Canis lupus 10-formyltetrahydrofolate dehydrogenase (ALDH1L2)

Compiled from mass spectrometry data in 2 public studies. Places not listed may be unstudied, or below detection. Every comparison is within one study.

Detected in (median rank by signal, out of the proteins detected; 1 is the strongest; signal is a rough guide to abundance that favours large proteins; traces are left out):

- endothelial colony-forming cells	rank 1800 of 7200 (1 study)

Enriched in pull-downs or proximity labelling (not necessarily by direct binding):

- anti-GFP pull-downs from MDCK-C7 cells expressing tagged human claudins or GFP; claudin 10b pull-down vs GFP alone: 2.5× (n=4)
- anti-GFP pull-downs from MDCK-C7 cells expressing tagged human claudins or GFP; claudin 24 pull-down vs GFP alone: 2.4× (n=4)